Title: Bos taurus EPB41L5 (Band 4.1-like protein 5)

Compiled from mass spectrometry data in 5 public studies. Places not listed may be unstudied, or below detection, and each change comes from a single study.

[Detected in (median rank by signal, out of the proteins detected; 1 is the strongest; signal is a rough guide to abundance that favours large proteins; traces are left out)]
- 4-6 cell embryo | #640 of 1600 (1 study)
- 8-12 cell embryo | #800 of 1600 (1 study)
- blastocyst | #1200 of 2200 (2 studies, 1100 to 1200)
- kidney | #2000 of 5200 (1 study)
- embryo | #1200 of 1700 (1 study)
- arcuate nucleus | #2300 of 4300 (1 study)